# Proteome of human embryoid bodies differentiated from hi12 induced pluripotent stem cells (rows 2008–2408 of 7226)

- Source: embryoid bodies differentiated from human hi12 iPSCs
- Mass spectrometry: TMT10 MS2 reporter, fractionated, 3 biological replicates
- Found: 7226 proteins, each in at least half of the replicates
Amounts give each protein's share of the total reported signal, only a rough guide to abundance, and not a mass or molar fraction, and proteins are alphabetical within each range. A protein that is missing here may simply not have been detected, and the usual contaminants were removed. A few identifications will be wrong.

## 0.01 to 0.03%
- AARS2
- ABHD12
- ABR
- ABT1
- ACAP2
- ACSL3
- ACY1
- ADGRL2
- AFF4
- AGTPBP1
- ANKRD11
- AP1M1
- APP
- APPL1
- APPL2
- ARHGAP17
- ARHGDIA
- ARHGEF40
- ARIH1
- ARPIN
- ATP2B4
- ATP5F1E/ATP5F1EP2
- ATP5PB
- AVEN
- BAG3
- BCCIP
- BCR
- BICD2
- BIN1
- BIRC6
- BLMH
- BNIP1
- C18orf32
- C1orf198
- C7orf25
- CASP3
- CC2D1B
- CCDC93
- CDK6
- CDKN2AIPNL
- CHAF1B
- CHEK1
- CHMP1A
- CHMP1B
- CHMP4B
- CHMP5
- CHORDC1
- CLTB
- CNOT10
- COG1
- COG6
- CRACD
- CSK
- CSNK2A2
- CTH
- CTNNA2
- CTPS2
- CTSC
- CUL5
- CUSTOS
- CWC27
- CWF19L2
- DAB2IP
- DAP3
- DCAF13
- DCPS
- DDB2
- DDI2
- DDOST
- DDX39A
- DDX41
- DDX56
- DERA
- DHX57
- DHX8
- DIAPH3
- DIMT1
- DLG5
- DMD
- DNAAF10
- DNAJB11
- DNAJB12
- DPF2
- DPPA4
- DRAP1
- DSC2
- ECE1
- ECHDC1
- EDC3
- EHD1
- EHD4
- EIF3F
- EIF6
- EMC8
- EMG1
- EPB41L5
- EPS15
- ERBB2
- EXOC6B
- EXOC8
- EXOSC1
- EXOSC6
- F11R
- FAM118B
- FASTKD5
- FBLIM1
- FDPS
- FKBP8
- FNBP1
- FXR2
- FYCO1
- GABPA
- GADD45GIP1
- GAK
- GEMIN4
- GFPT2
- GIT1
- GJA1
- GLA
- GLS
- GLYR1
- GMPR2
- GNG5
- GNS
- GOLPH3
- GPT2
- GPX4
- GRWD1
- GSK3B
- GSTCD
- GTF3C5
- H1-0
- H2AC18/H2AC20
- HARS2
- HAUS7
- HIP1R
- HIRIP3
- HLTF
- HMGN4
- HMOX2
- HPF1
- HSPBP1
- HSPE1
- IDH3A
- ILVBL
- IMPA1
- INPP5F
- INPPL1
- IRF2BP1
- IST1
- JCAD
- KDM2B
- KDM3A
- KDM5B
- KDM5C
- KHDRBS3
- KIDINS220
- KIF22
- KIF3A
- KIFBP
- KMT2D
- KPNA3
- LARP7
- LIMS1
- LMAN2
- LMCD1
- LPCAT1
- LRRC42
- LSM12
- MAGED1
- MALT1
- MAP1S
- MAP2K2
- MAP2K6
- MAP7
- MAPRE2
- MARK3
- MBD3
- MBTD1
- MCM3AP
- MCTS1/MCTS2
- MDK
- ME2
- MED16
- MESD
- MFN1
- MIPEP
- MIS18BP1
- MORC2
- MPHOSPH6
- MRPL24
- MRPL45
- MRPL47
- MRPS15
- MRPS22
- MRPS31
- MTR
- NAA25
- NANS
- NARS2
- NCLN
- NCOR2
- NDE1
- NDUFV1
- NEDD1
- NELFB
- NEO1
- NEPRO
- NKRF
- NOC3L
- NOP16
- NOP9
- NOPCHAP1
- NRP2
- NT5DC2
- NUDT9
- NUP188
- NUP35
- NUP37
- NUSAP1
- OCIAD1
- ORC3
- OXSR1
- P3H2
- P3H3
- PAAF1
- PAIP1
- PAK1
- PAK1IP1
- PALS1
- PALS2
- PAPOLA
- PATL1
- PCID2
- PCYOX1
- PFDN6
- PGP
- PGRMC1
- PHF5A
- PHLDB2
- PI4KA
- PIK3R4
- PKN1
- PLIN2
- PLOD1
- PMS1
- POFUT2
- POLA2
- POLR2C
- PPA2
- PPHLN1
- PPIL2
- PPM1B
- PPME1
- PPP1R21
- PPP1R8
- PPP2R5D
- PPT1
- PRC1
- PRKACB
- PRPS1
- PRTG
- PSMB1
- PSMB3
- PSMD9
- PTPRZ1
- PWP1
- QSER1
- RAB11FIP1
- RAB14
- RABGGTA
- RANBP3
- RAP1B/RAP1BL
- RARS2
- RB1CC1
- RBBP5
- RBM12B
- RBM8A
- RBPMS
- RCN2
- REPS1
- REXO2
- RIDA
- RIMOC1
- RNF2
- RNH1
- RPA2
- RPL18
- RPL32
- RPL36
- RPS15
- RPS23
- RSBN1
- RSBN1L
- S100A13
- SACM1L
- SAP30BP
- SC5D
- SDF4
- SDHB
- SDK2
- SEC11A
- SEC13
- SEC23A
- SEC63
- SERPINB6
- SFSWAP
- SGPL1
- SH3BP4
- SLC25A11
- SLU7
- SMAP1
- SNRPF
- SNU13
- SNX27
- SORBS1
- SPAG5
- SPAG7
- SPART
- SPAST
- SPCS2
- SPDL1
- SRBD1
- SRPK2
- SRRM1
- SRSF11
- SRSF5
- STAT3
- STAT5A
- STX7
- STXBP3
- SUN1
- SYAP1
- SYNRG
- TAB2
- TADA3
- TAOK1
- TATDN1
- TBC1D5
- TBL1XR1
- TDP1
- TENM3
- THOC7
- TIA1
- TIMM13
- TM9SF1
- TM9SF3
- TMA7
- TMEM209
- TMTC3
- TOE1
- TOMM40
- TP53I3
- TPD52L2
- TRA2A
- TRAFD1
- TRAPPC8
- TRIM2
- TRIP13
- TRIP4
- TRIR
- TRMT1L
- TRMT6
- TSFM
- TTC38
- TUBGCP2
- TWF2
- TXLNG
- UBE2N/UBE2NL
- UBL5
- UCHL3
- UIMC1
- UPF3B
- USP36
- VCPIP1
- VIRMA
- VPS45
- VTA1
- VWA5A
- WASF2
- WASHC5
- WDR11
- WDR48
- WDR5
- WDR75
- WDR82
- WEE1
- XPOT
- YBX1
- YEATS4
- YTHDF3
- ZC3HC1
- ZCCHC3
- ZHX2
- ZNF281
- ZNF318
- ZNF512
- ZNF516
- ZNF687
- ZNHIT6
- ZW10